VMA1 V-type proton ATPase catalytic subunit A in Saccharomyces cerevisiae [P17255]

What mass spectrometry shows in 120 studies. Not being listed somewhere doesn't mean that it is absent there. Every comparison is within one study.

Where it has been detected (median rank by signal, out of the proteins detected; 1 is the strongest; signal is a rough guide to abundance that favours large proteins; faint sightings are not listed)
- cultured cells — #72 of 2500 (98 studies, middle half 35 to 140)
- colonies — #95 of 2500 (1 study)
- meiotic cells — #120 of 2600 (1 study)
- yeast bread (Triticum aestivum with Saccharomyces cerevisiae) — #480 of 1400 (1 study)

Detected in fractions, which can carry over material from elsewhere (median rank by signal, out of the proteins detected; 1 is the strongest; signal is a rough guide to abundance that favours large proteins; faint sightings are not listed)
- cultured cells, vacuoles — #3 of 1600 (4 studies, 2 to 5)
- cultured cells, crude membranes — #57 of 3500 (1 study)
- cultured cells, vacuolar membrane — #51 of 2600 (1 study)
- cultured cells, soluble fraction — #66 of 2200 (4 studies, 31 to 160)
- cultured cells, nucleus — #82 of 3400 (2 studies, 26 to 140)
- cultured cells, chromatin — #110 of 4300 (2 studies, 68 to 150)
- cultured cells, 6,000 g pellet — #110 of 4000 (1 study)
- cultured cells, insoluble fraction — #94 of 3000 (2 studies, 79 to 110)
- cultured cells, ribosomes — #88 of 1900 (1 study)
- cultured cells, 12,000 g pellet — #140 of 3600 (1 study)
- cultured cells, 3,000 g pellet — #170 of 3900 (1 study)
- cultured cells, 24,000 g pellet — #160 of 3400 (1 study)
- cultured cells, cytosol — #140 of 2600 (1 study)
- cultured cells, 1,000 g pellet — #180 of 3900 (1 study)
- cultured cells, monosome fraction F1 — #93 of 1000 (1 study)
- cultured cells, polysome fraction F2 (disomes) — #96 of 920 (1 study)
- cultured cells, polysome fraction F3 — #110 of 840 (1 study)
- cultured cells, heavy polysome fraction F5 — #100 of 680 (1 study)
- cultured cells, polysome fraction F4 — #120 of 810 (1 study)
- cultured cells, 78,000 g pellet — #220 of 2800 (1 study)
- cultured cells, mitochondria — #390 of 2800 (5 studies, 110 to 820)

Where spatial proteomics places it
- vacuole — yeast cells

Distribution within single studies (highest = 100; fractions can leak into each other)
- fractions of cultured cells: whole 100, crude membranes 49, ER membranes, Rtn1 immunoisolation 18, carbonate-washed membranes 14
- fractions of cultured cells: 100 kDa filter retentate 100, 50 kDa filter retentate 71, 30 kDa filter retentate 31
- fractions of cultured cells: 6,000 g pellet 100, cytosol 91, 3,000 g pellet 78, 12,000 g pellet 71, down to 78,000 g pellet 35

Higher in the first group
- nitrogen limitation (C/N 30) vs carbon limitation [Saccharomyces cerevisiae chemostat cultures at dilution rate 0.2 per hour]: 2.7-fold (n=2)
- nitrogen limitation (C/N 50) vs carbon limitation [Saccharomyces cerevisiae chemostat cultures at dilution rate 0.2 per hour]: 3.5-fold (n=2)
- nitrogen limitation (C/N 115) vs carbon limitation [Saccharomyces cerevisiae chemostat cultures at dilution rate 0.2 per hour]: 3.7-fold (n=2)

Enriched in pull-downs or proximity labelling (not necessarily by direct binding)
- wild-type uS5-FTP pull-down vs FTP alone [FTP affinity purifications from Saccharomyces cerevisiae cells]: 7.3-fold (n=4)

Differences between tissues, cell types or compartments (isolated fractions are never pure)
- pellet vs supernatant fraction, unstressed [high-speed sedimentation fractions of cross-linked lysate of Saccharomyces cerevisiae cells expressing Myc-tagged Tpk3]: 5-fold lower (n=3)
- Elo3-isolated ER membranes vs whole cell lysate [Saccharomyces cerevisiae cells expressing Elo3 bait grown in SCD complete medium]: 3.1-fold lower (n=3)
- Rtn1-isolated ER membranes vs whole cell lysate [Saccharomyces cerevisiae cells expressing Rtn1 bait grown in SCD complete medium]: 3.1-fold lower (n=3)

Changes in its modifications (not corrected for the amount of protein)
- S1028 phosphorylation (P17255): rapamycin for 1 h vs untreated, in npr1 deletion cells [Saccharomyces cerevisiae cells grown in synthetic dextrose complete medium]: 2.1-fold higher (n=3)
- S120 phosphorylation (P17255): 8 days of starvation vs exponential growth, both untreated [Saccharomyces cerevisiae cells grown in SD medium]: quantified only in day 8 untreated (n=3)
- S267 phosphorylation (P17255): nitrogen starvation vs exponential growth, wild type [Saccharomyces cerevisiae wild-type cells grown in synthetic dextrose complete medium]: 2-fold lower (n=6)
- S269 phosphorylation (P17255): nitrogen starvation vs exponential growth, wild type [Saccharomyces cerevisiae wild-type cells grown in synthetic dextrose complete medium]: 6.7-fold lower (n=6)
- S346 phosphorylation (P17255): 8 days of starvation vs exponential growth, both untreated [Saccharomyces cerevisiae cells grown in SD medium]: 2-fold higher (n=3)
- T131 phosphorylation (P17255): 8 days of starvation vs exponential growth, both untreated [Saccharomyces cerevisiae cells grown in SD medium]: 11-fold higher (n=3)
- T131 phosphorylation (P17255): heat shock vs exponential growth, both untreated [Saccharomyces cerevisiae cells grown in SD medium]: 2.8-fold higher (n=3)